**Candida albicans ACH1 (Acetyl-CoA hydrolase)**

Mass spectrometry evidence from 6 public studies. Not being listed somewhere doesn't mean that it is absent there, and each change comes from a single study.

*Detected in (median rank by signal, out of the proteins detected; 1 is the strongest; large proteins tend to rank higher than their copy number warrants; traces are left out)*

cultured cells; no. 110 of 3600 (3 studies, 95 to 510)
bone marrow-derived macrophages (Mus musculus with Candida albicans); no. 200 of 9300 (1 study)

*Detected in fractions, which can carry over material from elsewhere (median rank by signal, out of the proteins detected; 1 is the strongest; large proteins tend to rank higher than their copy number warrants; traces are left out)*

cultured cells, mitochondria; no. 27 of 2000 (1 study)
biofilm, extracellular vesicles; no. 100 of 400 (1 study)